**Slc44a2 – Choline transporter-like protein 2 in Rattus norvegicus**

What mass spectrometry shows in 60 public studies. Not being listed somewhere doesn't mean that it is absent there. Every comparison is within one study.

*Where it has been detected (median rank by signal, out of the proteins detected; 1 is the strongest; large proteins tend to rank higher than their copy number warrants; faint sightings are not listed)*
glomerulus — no. 690 of 6200 (1 study)
trigeminal ganglion — no. 650 of 4800 (1 study)
lung — no. 770 of 5100 (3 studies, 640 to 3100)
cardiomyocyte-neuron co-culture — no. 660 of 2500 (1 study)
neocortex — no. 900 of 3300 (1 study)
R28 cells — no. 1000 of 4200 (1 study)
heart — no. 1200 of 4300 (8 studies, middle half 1100 to 2000)
blood — no. 730 of 1400 (1 study)
atrial cardiomyocytes — no. 1400 of 4400 (1 study)
heart left ventricle — no. 1300 of 3600 (2 studies, 1200 to 1400)
spinal cord — no. 1700 of 5500 (4 studies, 930 to 2200)
biotube graft — no. 1000 of 1600 (1 study)
right ventricle — no. 1800 of 5300 (1 study)
Sertoli cells — no. 1700 of 4400 (1 study)
bone marrow mesenchymal stromal cells — no. 2200 of 7300 (1 study)
submandibular gland — no. 1800 of 4700 (1 study)
left ventricle — no. 2100 of 5400 (1 study)
spleen — no. 1500 of 2600 (1 study)
RCS cells — no. 1700 of 3400 (1 study)
lateral septum — no. 1800 of 3800 (1 study)
oligodendrocyte precursor cells — no. 1800 of 3400 (1 study)
cardiac fibroblasts — no. 1700 of 2800 (1 study)
left atrium — no. 2400 of 5600 (1 study)
medial prefrontal cortex — no. 2200 of 4500 (1 study)
astrocytes — no. 2000 of 3700 (1 study)
frontal cortex — no. 2600 of 5800 (2 studies, 2000 to 3100)
hippocampus — no. 2500 of 5200 (6 studies, 1500 to 3600)
medial amygdala — no. 2300 of 4500 (1 study)
right atrium — no. 2700 of 5700 (1 study)
nucleus accumbens — no. 2700 of 5900 (2 studies, 2400 to 3100)
cardiomyocytes — no. 2300 of 4000 (3 studies, 850 to 3300)
neurointermediate lobe of pituitary — no. 3200 of 7400 (2 studies, 3000 to 3500)
kidney tubules — no. 3000 of 5900 (1 study)
brain — no. 2300 of 3300 (5 studies, 1400 to 2600)
thymus — no. 2600 of 3800 (1 study)
cerebral cortex — no. 2600 of 3900 (1 study)
NR8383 cells — no. 3400 of 6000 (1 study)
primitive heart tube — no. 4800 of 7100 (1 study)

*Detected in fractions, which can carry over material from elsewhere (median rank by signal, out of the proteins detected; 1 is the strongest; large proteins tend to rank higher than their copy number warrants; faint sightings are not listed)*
cortical neurons, cell surface — no. 46 of 830 (1 study)
L6 myoblasts, membranes — no. 700 of 6200 (1 study)
frontal cortex, synaptosomes — no. 1500 of 6700 (1 study)

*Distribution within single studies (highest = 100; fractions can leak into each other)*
lung 100, brain 49, heart 39, spleen 27, down to testis 6
microvascular fragment spheroids 100, angiotumoroids 22

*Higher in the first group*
NHE6 knockout vs wild type [hippocampus of 8.5-month-old male rats]: 1.4× (n=7)

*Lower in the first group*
angiotumoroid (tumor cells plus microvascular fragments) vs microvascular fragment spheroid [angiotumoroids of primary rat breast tumor cells co-cultured with adipose-derived microvascular fragments in low-attachment culture vs spheroids of rat adipose-derived microvascular fragments grown in low-attachment culture]: 4.4× (n=4)
doxorubicin vs saline [hearts of young Sprague-Dawley rats, males and females pooled]: 1.6× (n=6)

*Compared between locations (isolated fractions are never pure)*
synaptic vesicle fraction vs synaptosome fraction [Rattus norvegicus brain]: 3.8× lower (n=3)
cardiac fibroblasts vs cardiomyocytes [Rattus norvegicus]: 1.8× higher (n=3)
kidney vs lung [Rattus norvegicus]: 7× lower (n=8, technical repeats)
tubules vs glomeruli, after ex vivo perifusion [Rattus norvegicus]: 11× lower (n=3)
liver vs brain [Rattus norvegicus]: quantified only in brain (n=8, technical repeats)
right atrium vs right ventricle [heart tissue of rats]: 2.3× lower (n=3)

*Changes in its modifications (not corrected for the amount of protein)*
T690 phosphorylation (B4F795): myocardial hypertrophy and fibrosis model vs control [rat cardiac cells in an in vitro model of myocardial hypertrophy and fibrosis]: 1.5× higher (n=3)